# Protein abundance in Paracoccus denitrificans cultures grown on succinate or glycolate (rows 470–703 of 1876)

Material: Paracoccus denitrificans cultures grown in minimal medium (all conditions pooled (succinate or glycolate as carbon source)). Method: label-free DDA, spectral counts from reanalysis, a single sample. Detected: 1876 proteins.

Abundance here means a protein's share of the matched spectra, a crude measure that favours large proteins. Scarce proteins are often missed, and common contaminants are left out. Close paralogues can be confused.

| rank | symbol | name | abundance (%) |
| --- | --- | --- | --- |
| 470 | Pden_3972 | Transcriptional regulator, LysR family | 0.057 |
| 471 | Pden_2943 | RND efflux system, outer membrane lipoprotein, NodT family | 0.057 |
| 472 | Pden_0790 | Pseudouridine synthase | 0.057 |
| 473 | plsX | Phosphate acyltransferase | 0.057 |
| 474 | coaD | Phosphopantetheine adenylyltransferase | 0.057 |
| 475 | Pden_2567 | Periplasmic binding protein | 0.057 |
| 476 | fabH | Beta-ketoacyl-[acyl-carrier-protein] synthase III | 0.057 |
| 477 | Pden_0829 | Extracellular solute-binding protein, family 1 | 0.057 |
| 478 | Pden_0631 | 3-mercaptopyruvate sulfurtransferase | 0.057 |
| 479 | Pden_1797 | Sulfate ABC transporter, ATPase subunit | 0.057 |
| 480 | Pden_1395 | Aminotransferase, class V | 0.057 |
| 481 | fhs1 | Formate--tetrahydrofolate ligase | 0.057 |
| 482 | clpB | Chaperone protein ClpB | 0.057 |
| 483 | Pden_1377 | Glutathione-dependent peroxiredoxin | 0.057 |
| 484 | Pden_1816 | Penicillin-binding protein 1A | 0.057 |
| 485 | Pden_3681 | Methylmalonyl-CoA mutase | 0.057 |
| 486 | Pden_1309 | ETC complex I subunit conserved region | 0.057 |
| 487 | Pden_0932 | 3-hydroxybutyrate dehydrogenase | 0.057 |
| 488 | Pden_2305 | Ubiquinol-cytochrome c reductase iron-sulfur subunit | 0.057 |
| 489 | Pden_2912 | Replication protein, putative | 0.057 |
| 490 | Pden_0531 | Nitrogen-fixing NifU domain protein | 0.057 |
| 491 | Pden_2679 | Surface antigen (D15) | 0.057 |
| 492 | murF | UDP-N-acetylmuramoyl-tripeptide--D-alanyl-D-alanine ligase | 0.057 |
| 493 | Pden_2776 | Mucoidy inhibitor MuiA family protein | 0.057 |
| 494 | purF | Amidophosphoribosyltransferase | 0.057 |
| 495 | Pden_4127 | Nif-specific regulatory protein | 0.057 |
| 496 | Pden_4387 | Carbohydrate ABC transporter substrate-binding protein, CUT1 family | 0.057 |
| 497 | Pden_0664 | TRAP transporter solute receptor, TAXI family | 0.054 |
| 498 | Pden_0420 | Signal peptidase I | 0.054 |
| 499 | Pden_4322 | Metalloprotease TldD | 0.054 |
| 500 | Pden_0505 | Mannose-binding protein / fructose-binding protein / ribose-binding protein | 0.054 |
| 501 | Pden_2756 | Thioredoxin peroxidase | 0.054 |
| 502 | Pden_2913 | Cobyrinic acid a,c-diamide synthase | 0.054 |
| 503 | Pden_2307 | Cytochrome c1 | 0.054 |
| 504 | minC | Probable septum site-determining protein MinC | 0.054 |
| 505 | Pden_2257 | Succinate semialdehyde dehydrogenase | 0.054 |
| 506 | argF | Ornithine carbamoyltransferase | 0.054 |
| 507 | Pden_1849 | UspA domain protein | 0.054 |
| 508 | Pden_0610 | Amidohydrolase | 0.054 |
| 509 | Pden_2286 | Sulfatase | 0.054 |
| 510 | Pden_4506 | L-ornithine N(alpha)-acyltransferase | 0.054 |
| 511 | Pden_2095 | DSBA oxidoreductase | 0.054 |
| 512 | rpsS | Small ribosomal subunit protein uS19 | 0.054 |
| 513 | mutS | DNA mismatch repair protein MutS | 0.054 |
| 514 | nadA | Quinolinate synthase | 0.054 |
| 515 | Pden_1931 | Translation initiation factor 2 | 0.054 |
| 516 | Pden_2009 | Sulfotransferase | 0.054 |
| 517 | Pden_2004 | Potassium binding protein Kbp | 0.054 |
| 518 | tgt | Queuine tRNA-ribosyltransferase | 0.054 |
| 519 | Pden_4414 | 5-aminovalerate transaminase | 0.054 |
| 520 | Pden_4326 | Phosphate-specific transport system accessory protein PhoU | 0.054 |
| 521 | argC | N-acetyl-gamma-glutamyl-phosphate reductase | 0.054 |
| 522 | selD | Selenide, water dikinase | 0.054 |
| 523 | Pden_2755 | aldehyde dehydrogenase (NAD(+)) | 0.054 |
| 524 | Pden_0899 | Parvulin-like PPIase | 0.054 |
| 525 | Pden_0652 | Aminotransferase | 0.054 |
| 526 | ligA | DNA ligase | 0.054 |
| 527 | ppk | Polyphosphate kinase | 0.054 |
| 528 | mfd | Transcription-repair-coupling factor | 0.054 |
| 529 | adh | Aldehyde dehydrogenase | 0.054 |
| 530 | Pden_2680 | Glucokinase | 0.054 |
| 531 | Pden_2941 | Efflux transporter, RND family, MFP subunit | 0.054 |
| 532 | hisB | Imidazoleglycerol-phosphate dehydratase | 0.054 |
| 533 | Pden_3806 | Single-stranded DNA-binding protein | 0.054 |
| 534 | Pden_3957 | Amino acid/amide ABC transporter substrate-binding protein, HAAT family | 0.054 |
| 535 | Pden_0566 | L-erythro-3-methylmalyl-CoA dehydratase | 0.05 |
| 536 | hisH | Imidazole glycerol phosphate synthase subunit HisH | 0.05 |
| 537 | Pden_2581 | ErfK/YbiS/YcfS/YnhG family protein | 0.05 |
| 538 | rpsO | Small ribosomal subunit protein uS15 | 0.05 |
| 539 | Pden_0401 | SH3, type 3 domain protein | 0.05 |
| 540 | glyQ | Glycine--tRNA ligase alpha subunit | 0.05 |
| 541 | Pden_3156 | Histone family protein nucleoid-structuring protein H-NS | 0.05 |
| 542 | Pden_4477 | Putative signal-transduction protein with CBS domains | 0.05 |
| 543 | Pden_2753 | 5-carboxymethyl-2-hydroxymuconate delta-isomerase | 0.05 |
| 544 | Pden_2580 | Allergen V5/Tpx-1 family protein | 0.05 |
| 545 | hemH | Ferrochelatase | 0.05 |
| 546 | ubiG | Ubiquinone biosynthesis O-methyltransferase | 0.05 |
| 547 | Pden_1304 | Dipeptidase AC, Metallo peptidase, MEROPS family M19 | 0.05 |
| 548 | Pden_0616 | Bacterioferritin | 0.05 |
| 549 | Pden_2608 | KpsF/GutQ family protein | 0.05 |
| 550 | Pden_0563 | Citryl-CoA lyase | 0.05 |
| 551 | ilvA | L-threonine dehydratase | 0.05 |
| 552 | Pden_1325 | Oligopeptide/dipeptide ABC transporter, ATPase subunit | 0.05 |
| 553 | Pden_2593 | YlxR domain-containing protein | 0.05 |
| 554 | Pden_3840 | ParB/Sulfiredoxin domain-containing protein | 0.05 |
| 555 | Pden_3860 | ADP-ribose pyrophosphatase | 0.05 |
| 556 | Pden_4416 | Succinate semialdehyde dehydrogenase | 0.05 |
| 557 | Pden_5028 | Sulfotransferase domain-containing protein | 0.05 |
| 558 | der | GTPase Der | 0.05 |
| 559 | secD | Protein translocase subunit SecD | 0.05 |
| 560 | Pden_1247 | Glutathionylspermidine synthase | 0.05 |
| 561 | Pden_0528 | Nucleoside-binding protein | 0.05 |
| 562 | Pden_1563 | TRAP dicarboxylate transporter-DctP subunit | 0.05 |
| 563 | map | Methionine aminopeptidase | 0.05 |
| 564 | Pden_1868 | beta-N-acetylhexosaminidase | 0.05 |
| 565 | hslU | ATP-dependent protease ATPase subunit HslU | 0.05 |
| 566 | Pden_5027 | CDP-glycerol:poly(Glycerophosphate) glycerophosphotransferase | 0.05 |
| 567 | Pden_3554 | Asparagine synthetase domain-containing protein | 0.05 |
| 568 | Pden_2692 | Mammalian cell entry related domain protein | 0.05 |
| 569 | Pden_2672 | Aminotransferase | 0.05 |
| 570 | cysQ | 3'(2'),5'-bisphosphate nucleotidase CysQ | 0.05 |
| 571 | Pden_2191 | Cobaltochelatase subunit CobT | 0.05 |
| 572 | Pden_1675 | 3D-(3,5/4)-trihydroxycyclohexane-1,2-dione hydrolase | 0.05 |
| 573 | nadE | Glutamine-dependent NAD(+) synthetase | 0.047 |
| 574 | Pden_4101 | GCN5-related N-acetyltransferase | 0.047 |
| 575 | Pden_2285 | Substrate-binding region of ABC-type glycine betaine transport system | 0.047 |
| 576 | Pden_2781 | Photosynthetic apparatus regulatory protein RegA | 0.047 |
| 577 | Pden_4135 | YjbF family lipoprotein | 0.047 |
| 578 | Pden_1306 | Cobyrinic acid a,c-diamide synthase | 0.047 |
| 579 | ribH | 6,7-dimethyl-8-ribityllumazine synthase | 0.047 |
| 580 | apt | Adenine phosphoribosyltransferase | 0.047 |
| 581 | pyrC | Dihydroorotase | 0.047 |
| 582 | Pden_0910 | Uncharacterized protein | 0.047 |
| 583 | Pden_2016 | Cell division protein FtsX | 0.047 |
| 584 | Pden_1819 | DSBA oxidoreductase | 0.047 |
| 585 | Pden_4431 | L-aspartate oxidase | 0.047 |
| 586 | Pden_2033 | peptidoglycan glycosyltransferase | 0.047 |
| 587 | Pden_2540 | Precorrin-4 C11-methyltransferase | 0.047 |
| 588 | argB | Acetylglutamate kinase | 0.047 |
| 589 | Pden_0799 | Citrate (Pro-3S)-lyase | 0.047 |
| 590 | dxs | 1-deoxy-D-xylulose-5-phosphate synthase | 0.047 |
| 591 | Pden_4817 | TRAP dicarboxylate transporter, DctP subunit | 0.047 |
| 592 | metAA | Homoserine O-acetyltransferase | 0.047 |
| 593 | Pden_4244 | Asparaginase | 0.047 |
| 594 | lpxD | UDP-3-O-acylglucosamine N-acyltransferase | 0.047 |
| 595 | Pden_3618 | Glutathione S-transferase, C-terminal domain | 0.047 |
| 596 | Pden_0057 | SPFH domain, Band 7 family protein | 0.047 |
| 597 | tmk | Thymidylate kinase | 0.047 |
| 598 | hisF | Imidazole glycerol phosphate synthase subunit HisF | 0.047 |
| 599 | rsmI | Ribosomal RNA small subunit methyltransferase I | 0.047 |
| 600 | truB | tRNA pseudouridine synthase B | 0.047 |
| 601 | Pden_2338 | 4-aminobutyrate aminotransferase apoenzyme | 0.047 |
| 602 | prfA | Peptide chain release factor 1 | 0.047 |
| 603 | era | GTPase Era | 0.047 |
| 604 | Pden_2309 | Peptidase S49 | 0.047 |
| 605 | Pden_4706 | Beta-lactamase domain protein | 0.047 |
| 606 | Pden_2714 | Peptidase M16 domain protein | 0.047 |
| 607 | ispDF | Bifunctional enzyme IspD/IspF | 0.047 |
| 608 | Pden_1171 | TonB-dependent receptor | 0.047 |
| 609 | mnmG | tRNA uridine 5-carboxymethylaminomethyl modification enzyme MnmG | 0.044 |
| 610 | dksA | RNA polymerase-binding transcription factor DksA | 0.044 |
| 611 | fmt | Methionyl-tRNA formyltransferase | 0.044 |
| 612 | Pden_0581 | Iron-sulfur cluster carrier protein | 0.044 |
| 613 | Pden_1932 | DUF541 domain-containing protein | 0.044 |
| 614 | Pden_0878 | MOSC domain containing protein | 0.044 |
| 615 | pal | Peptidoglycan-associated lipoprotein | 0.044 |
| 616 | purS | Phosphoribosylformylglycinamidine synthase subunit PurS | 0.044 |
| 617 | Pden_4510 | 2-octaprenylphenol hydroxylase | 0.044 |
| 618 | murB | UDP-N-acetylenolpyruvoylglucosamine reductase | 0.044 |
| 619 | Pden_4075 | L-lactate dehydrogenase (Cytochrome) | 0.044 |
| 620 | Pden_4002 | Penicillin amidase | 0.044 |
| 621 | Pden_2670 | 2-octaprenyl-3-methyl-6-methoxy-1,4-benzoquinol hydroxylase / 2-octaprenyl-6-methoxyphenol hydroxylase | 0.044 |
| 622 | pgi | Glucose-6-phosphate isomerase | 0.044 |
| 623 | Pden_1315 | Glucans biosynthesis glucosyltransferase H | 0.044 |
| 624 | Pden_0957 | Polyhydroxyalkanoate depolymerase, intracellular | 0.044 |
| 625 | Pden_0535 | 5-bromo-4-chloroindolyl phosphate hydrolysis protein | 0.044 |
| 626 | kdsA | 2-dehydro-3-deoxyphosphooctonate aldolase | 0.044 |
| 627 | Pden_1259 | Periplasmic solute binding protein | 0.044 |
| 628 | Pden_0617 | phosphoglycolate phosphatase | 0.044 |
| 629 | Pden_4498 | ATPase | 0.044 |
| 630 | Pden_4255 | Molecular chaperone, DnaK | 0.044 |
| 631 | Pden_2884 | Dihydroorotate dehydrogenase (quinone) | 0.044 |
| 632 | Pden_2324 | FAD-dependent pyridine nucleotide-disulfide oxidoreductase | 0.044 |
| 633 | nuoI | NADH-quinone oxidoreductase subunit I | 0.044 |
| 634 | trpD | Anthranilate phosphoribosyltransferase | 0.044 |
| 635 | panB | 3-methyl-2-oxobutanoate hydroxymethyltransferase | 0.044 |
| 636 | cobT | Nicotinate-nucleotide--dimethylbenzimidazole phosphoribosyltransferase | 0.044 |
| 637 | Pden_1324 | Oligopeptide/dipeptide ABC transporter, ATPase subunit | 0.044 |
| 638 | Pden_0929 | Exodeoxyribonuclease III | 0.044 |
| 639 | zwf | Glucose-6-phosphate 1-dehydrogenase | 0.044 |
| 640 | pth | Peptidyl-tRNA hydrolase | 0.044 |
| 641 | Pden_2872 | PfkB domain protein | 0.044 |
| 642 | Pden_4927 | Amino acid ABC transporter substrate-binding protein, PAAT family | 0.044 |
| 643 | Pden_4306 | Cell division ATP-binding protein FtsE | 0.044 |
| 644 | Pden_2946 | PfkB domain protein | 0.044 |
| 645 | Pden_2246 | NADH dehydrogenase subunit E | 0.044 |
| 646 | Pden_2209 | Transcriptional regulator, AsnC family | 0.044 |
| 647 | carA | Carbamoyl phosphate synthase small chain | 0.044 |
| 648 | Pden_1995 | HemY domain protein | 0.044 |
| 649 | Pden_1882 | Uncharacterized protein | 0.044 |
| 650 | Pden_1677 | Xylose isomerase domain protein TIM barrel | 0.044 |
| 651 | Pden_0956 | Palmitoyl-protein thioesterase ABHD10, mitochondrial | 0.044 |
| 652 | Pden_0938 | Aminotransferase | 0.044 |
| 653 | rpmB | Large ribosomal subunit protein bL28 | 0.044 |
| 654 | Pden_4461 | Nitrogen regulatory protein P-II | 0.044 |
| 655 | Pden_3231 | Putative transcriptional regulator, IclR family | 0.044 |
| 656 | Pden_0037 | UBA/THIF-type NAD/FAD binding protein | 0.044 |
| 657 | Pden_2136 | Anthranilate synthase, component II | 0.044 |
| 658 | rpoH | RNA polymerase sigma factor RpoH | 0.044 |
| 659 | Pden_2195 | Hydroxypyruvate reductase | 0.044 |
| 660 | Pden_2299 | 3-deoxy-manno-octulosonate cytidylyltransferase | 0.044 |
| 661 | Pden_2687 | Peptidase U62, modulator of DNA gyrase | 0.044 |
| 662 | Pden_2840 | Acyl-CoA dehydrogenase | 0.044 |
| 663 | Pden_3660 | HAD-superfamily subfamily IIA hydrolase like protein | 0.044 |
| 664 | Pden_4421 | Phosphonate metabolism protein PhnM | 0.044 |
| 665 | Pden_4484 | DNA repair protein RecN | 0.044 |
| 666 | dxr | 1-deoxy-D-xylulose 5-phosphate reductoisomerase | 0.044 |
| 667 | Pden_4256 | Transcriptional regulator, LysR family | 0.04 |
| 668 | Pden_4429 | Alpha-1,4 glucan phosphorylase | 0.04 |
| 669 | Pden_2573 | Hsp33 protein | 0.04 |
| 670 | Pden_2552 | 3-hydroxyacyl-CoA dehydrogenase | 0.04 |
| 671 | Pden_2549 | Corrinoid adenosyltransferase | 0.04 |
| 672 | Pden_2386 | 2,3-dihydroxybenzoate-AMP ligase | 0.04 |
| 673 | Pden_2263 | DNA-binding protein | 0.04 |
| 674 | Pden_2089 | PD-(D/E)XK motif protein | 0.04 |
| 675 | yidC | Membrane protein insertase YidC | 0.04 |
| 676 | Pden_0810 | Extracellular solute-binding protein, family 5 | 0.04 |
| 677 | Pden_0729 | Aminotransferase, class V | 0.04 |
| 678 | tatA | Sec-independent protein translocase protein TatA | 0.04 |
| 679 | mnmA | tRNA-specific 2-thiouridylase MnmA | 0.04 |
| 680 | Pden_3007 | TonB-dependent siderophore receptor | 0.04 |
| 681 | cobB | Hydrogenobyrinate a,c-diamide synthase | 0.04 |
| 682 | Pden_1865 | 2-deoxycytidine 5-triphosphate deaminase | 0.04 |
| 683 | Pden_2306 | Cytochrome b | 0.04 |
| 684 | Pden_2868 | 3-methylmercaptopropionyl-CoA dehydrogenase | 0.04 |
| 685 | Pden_4129 | DNA-binding transcriptional regulator NtrC | 0.04 |
| 686 | Pden_4824 | Phosphoglucomutase/phosphomannomutase alpha/beta/alpha domain I | 0.04 |
| 687 | Pden_5029 | XcbB/CpsF family capsular polysaccharide biosynthesis protein | 0.04 |
| 688 | Pden_2605 | Lipopolysaccharide export system ATP-binding protein LptB | 0.04 |
| 689 | smc | Chromosome partition protein Smc | 0.04 |
| 690 | Pden_0859 | Cold-shock DNA-binding protein family | 0.04 |
| 691 | Pden_2705 | Carbonic anhydrase | 0.04 |
| 692 | fghA | S-formylglutathione hydrolase | 0.04 |
| 693 | cysS | Cysteine--tRNA ligase | 0.04 |
| 694 | ubiE | Ubiquinone/menaquinone biosynthesis C-methyltransferase UbiE | 0.04 |
| 695 | Pden_1320 | Co-chaperone DjlA N-terminal domain-containing protein | 0.04 |
| 696 | nuoB | NADH-quinone oxidoreductase subunit B | 0.04 |
| 697 | Pden_2609 | 3'-5' exonuclease | 0.04 |
| 698 | psd | Phosphatidylserine decarboxylase proenzyme | 0.04 |
| 699 | hpf | Ribosome hibernation promoting factor | 0.04 |
| 700 | Pden_0560 | Hemolysin-type calcium-binding region | 0.04 |
| 701 | infA | Translation initiation factor IF-1 | 0.04 |
| 702 | Pden_2518 | Iojap-like protein | 0.04 |
| 703 | ispG | 4-hydroxy-3-methylbut-2-en-1-yl diphosphate synthase (flavodoxin) | 0.04 |